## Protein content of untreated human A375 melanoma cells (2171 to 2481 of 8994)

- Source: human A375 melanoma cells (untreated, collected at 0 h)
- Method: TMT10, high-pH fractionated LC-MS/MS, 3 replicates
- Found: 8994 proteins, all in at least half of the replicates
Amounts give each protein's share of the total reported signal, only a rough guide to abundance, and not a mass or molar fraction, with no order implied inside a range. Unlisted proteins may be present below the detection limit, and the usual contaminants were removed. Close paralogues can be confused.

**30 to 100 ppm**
- A0A1W2PRB8 – Cofactor required for Sp1 transcriptional activation subunit 6
- AACS [Q86V21]
- AARSD1 [Q9BTE6]
- ABCB10 [Q9NRK6]
- ADD1 [P35611]
- ANAPC5 [Q9UJX4]
- ARFGEF2 [Q9Y6D5]
- ARHGAP18 [Q8N392]
- ARHGAP5 [Q13017]
- ARMT1 [Q9H993]
- ATOX1 [O00244]
- ATP6V0D1 [P61421]
- ATR [Q13535]
- AUP1 [Q9Y679]
- B2M [P61769]
- BLVRA [P53004]
- BRAT1 [Q6PJG6]
- BSG [P35613]
- C17orf75 [Q9HAS0]
- CAMK4 [Q16566]
- CAPN7 [Q9Y6W3]
- CAPZA2 [P47755]
- CBFB [Q13951]
- CBL [P22681]
- CCDC25 [Q86WR0]
- CCDC6 [Q16204]
- CCNA2 [P20248]
- CCNB1 [P14635]
- CCNT1 [O60563]
- CD55 [P08174]
- CDC42BPB [Q9Y5S2]
- CDK5 [Q00535]
- CDK5RAP2 [Q96SN8]
- CEP131 [Q9UPN4]
- CEP290 [O15078]
- CEP55 [Q53EZ4]
- CHD1L [Q86WJ1]
- CHMP1A [Q9HD42]
- CHMP3 [Q9Y3E7]
- CHTOP [Q9Y3Y2]
- CIRBP [Q14011]
- CKAP2 [Q8WWK9]
- CMSS1 [Q9BQ75]
- CMTR1 [Q8N1G2]
- COASY [Q13057]
- COG7 [P83436]
- COPG2 [Q9UBF2]
- COPS5 [Q92905]
- CPNE1 [Q99829]
- CPSF4 [O95639]
- CPT1A [P50416]
- CWC15 [Q9P013]
- CWC27 [Q6UX04]
- CYB5R1 [Q9UHQ9]
- DAP [P51397]
- DCAF13 [Q9NV06]
- DCBLD2 [Q96PD2]
- DDX52 [Q9Y2R4]
- DDX55 [Q8NHQ9]
- DHCR24 [Q15392]
- DHPS [P49366]
- DHX57 [Q6P158]
- DIABLO [Q9NR28]
- DNAJA3 [Q96EY1]
- DNM1 [Q05193]
- DNM3 [Q9UQ16]
- DPH1 [Q9BZG8]
- DPM1 [O60762]
- DRG2 [P55039]
- DSN1 [Q9H410]
- DUS3L [Q96G46]
- ECI2 [O75521]
- EED [O75530]
- EGFR [P00533]
- EHBP1 [Q8NDI1]
- ELP2 [Q6IA86]
- EXOC2 [Q96KP1]
- EXOC5 [O00471]
- EXOC7 [Q9UPT5]
- EXOSC5 [Q9NQT4]
- FAH [P16930]
- FAM114A2 [Q9NRY5]
- FIP1L1 [Q6UN15]
- FKBP15 [Q5T1M5]
- FMNL2 [Q96PY5]
- FOCAD [Q5VW36]
- GABPA [Q06546]
- GARRE1 [O15063]
- GCLM [P48507]
- GFUS [Q13630]
- GGH [Q92820]
- GLYR1 [Q49A26]
- GNG12 [Q9UBI6]
- GNL1 [P36915]
- GOLGA2 [Q08379]
- GOPC [Q9HD26]
- GPATCH8 [Q9UKJ3]
- GPKOW [Q92917]
- GPRC5A [Q8NFJ5]
- GRHPR [Q9UBQ7]
- GRSF1 [Q12849]
- GSTM1 [P09488]
- GTF3C2 [Q8WUA4]
- HADH [Q16836]
- HCCS [P53701]
- HEATR5B [Q9P2D3]
- HIP1R [O75146]
- HMBS [P08397]
- HMCES [Q96FZ2]
- HOOK3 [Q86VS8]
- HTT [P42858]
- IDH3G [P51553]
- IKBKG [Q9Y6K9]
- IMPDH1 [P20839]
- INCENP [Q9NQS7]
- INTS7 [Q9NVH2]
- ITCH [Q96J02]
- ITGB5 [P18084]
- JAK1 [P23458]
- KIF20A [O95235]
- KYNU [Q16719]
- L1RE1 [Q9UN81]
- LAMP1 [P11279]
- LDLR [P01130]
- LMCD1 [Q9NZU5]
- LMO7 [Q8WWI1]
- LNPEP [Q9UIQ6]
- LRATD2 [Q96KN1]
- LRBA [P50851]
- LRRC41 [Q15345]
- LSM2 [Q9Y333]
- LSM4 [Q9Y4Z0]
- LTN1 [O94822]
- LTV1 [Q96GA3]
- MAP7D3 [Q8IWC1]
- MAPRE2 [Q15555]
- MARK2 [Q7KZI7]
- MELTF [P08582]
- MICOS13 [Q5XKP0]
- MIF [P14174]
- MIPEP [Q99797]
- MLEC [Q14165]
- MLLT1 [Q03111]
- MMP14 [P50281]
- MRPL39 [Q9NYK5]
- MRPL44 [Q9H9J2]
- MRPL46 [Q9H2W6]
- MRPL47 [Q9HD33]
- MRPS23 [Q9Y3D9]
- MRPS6 [P82932]
- MRPS9 [P82933]
- MTMR6 [Q9Y217]
- MYCBP [Q99417]
- MYDGF [Q969H8]
- NBAS [A2RRP1]
- NCAPG2 [Q86XI2]
- NCSTN [Q92542]
- NDUFA4 [O00483]
- NDUFB10 [O96000]
- NDUFV2 [P19404]
- NEDD1 [Q8NHV4]
- NELFB [Q8WX92]
- NF2 [P35240]
- NFKB2 [Q00653]
- NIBAN1 [Q9BZQ8]
- NIT1 [Q86X76]
- NLE1 [Q9NVX2]
- NME1 [P15531]
- NSA2 [O95478]
- NT5DC2 [Q9H857]
- NUB1 [Q9Y5A7]
- NUDCD3 [Q8IVD9]
- NUP85 [Q9BW27]
- NVL [O15381]
- OBSL1 [O75147]
- OCIAD1 [Q9NX40]
- OTUD7B [Q6GQQ9]
- PAIP1 [Q9H074]
- PALS2 [Q9NZW5]
- PARVA [Q9NVD7]
- PCNT [O95613]
- PCYOX1 [Q9UHG3]
- PDE1C [Q14123]
- PDPR [Q8NCN5]
- PEA15 [Q15121]
- PEPD [P12955]
- PFDN1 [O60925]
- PHF14 [O94880]
- PHLDA1 [Q8WV24]
- PIBF1 [Q8WXW3]
- PIK3C2A [O00443]
- PIK3C3 [Q8NEB9]
- PIP4K2C [Q8TBX8]
- PLXNA1 [Q9UIW2]
- POFUT1 [Q9H488]
- POLA2 [Q14181]
- POLD3 [Q15054]
- POLR1C [O15160]
- POLR3E [Q9NVU0]
- PPP1R8 [Q12972]
- PPP2R1B [P30154]
- PPP2R5D [Q14738]
- PPP6C [O00743]
- PPP6R3 [Q5H9R7]
- PPT1 [P50897]
- PQBP1 [O60828]
- PRIM2 [P49643]
- PRKCA [P17252]
- PRMT3 [O60678]
- PSMB3 [P49720]
- PSMD10 [O75832]
- PSMD9 [O00233]
- PSMG1 [O95456]
- PTGES2 [Q9H7Z7]
- PTPN2 [P17706]
- PYCR1 [P32322]
- RAB35 [Q15286]
- RABGAP1 [Q9Y3P9]
- RABGGTA [Q92696]
- RABGGTB [P53611]
- RAD23A [P54725]
- RASAL2 [Q9UJF2]
- RAVER1 [Q8IY67]
- RBPJ [Q06330]
- RDH11 [Q8TC12]
- RER1 [O15258]
- RETSAT [Q6NUM9]
- REXO4 [Q9GZR2]
- RIC8A [Q9NPQ8]
- RIOK1 [Q9BRS2]
- RIOX2 [Q8IUF8]
- RMDN1 [Q96DB5]
- RPL22L1 [Q6P5R6]
- RPL38 [P63173]
- RRP8 [O43159]
- SAMHD1 [Q9Y3Z3]
- SCAF4 [O95104]
- SCARB2 [Q14108]
- SCFD1 [Q8WVM8]
- SDE2 [Q6IQ49]
- SEC24A [O95486]
- SEC24D [O94855]
- SEC62 [Q99442]
- SEH1L [Q96EE3]
- SH3BGRL [O75368]
- SH3PXD2B [A1X283]
- SHTN1 [A0MZ66]
- SKIC2 [Q15477]
- SLC39A7 [Q92504]
- SLC5A3 [P53794]
- SMAD4 [Q13485]
- SMARCE1 [Q969G3]
- SMTN [P53814]
- SRBD1 [Q8N5C6]
- SREK1 [Q8WXA9]
- SRFBP1 [Q8NEF9]
- SRPRB [Q9Y5M8]
- SRSF2 [Q01130]
- STAM [Q92783]
- STXBP1 [P61764]
- STXBP3 [O00186]
- SUPV3L1 [Q8IYB8]
- TACC1 [O75410]
- TAX1BP1 [Q86VP1]
- TBC1D13 [Q9NVG8]
- TBL2 [Q9Y4P3]
- TELO2 [Q9Y4R8]
- THG1L [Q9NWX6]
- THOC5 [Q13769]
- THOC6 [Q86W42]
- TMEM87A [Q8NBN3]
- TMX2 [Q9Y320]
- TNIP1 [Q15025]
- TNPO2 [O14787]
- TPD52 [P55327]
- TRIO [O75962]
- TRIP6 [Q15654]
- TRMT1L [Q7Z2T5]
- TSN [Q15631]
- TTF2 [Q9UNY4]
- TTI1 [O43156]
- UBE2C [O00762]
- UBE2K [P61086]
- UBE2L3/UBE2L5 [P68036]
- UBE2Q1 [Q7Z7E8]
- UBE2S [Q16763]
- UBE2V1 [Q13404]
- UBR2 [Q8IWV8]
- UFL1 [O94874]
- UQCRH/UQCRHL [P07919]
- USE1 [Q9NZ43]
- USP22 [Q9UPT9]
- USP4 [Q13107]
- VPS18 [Q9P253]
- VPS25 [Q9BRG1]
- VPS28 [Q9UK41]
- VPS33A [Q96AX1]
- VPS33B [Q9H267]
- VPS53 [Q5VIR6]
- WASF2 [Q9Y6W5]
- WASHC4 [Q2M389]
- WDR26 [Q9H7D7]
- WDR77 [Q9BQA1]
- WTAP [Q15007]
- XPO4 [Q9C0E2]
- YARS2 [Q9Y2Z4]
- YTHDF3 [Q7Z739]
- ZC3H13 [Q5T200]
- ZC3H7A [Q8IWR0]
- ZC3HC1 [Q86WB0]
- ZFC3H1 [O60293]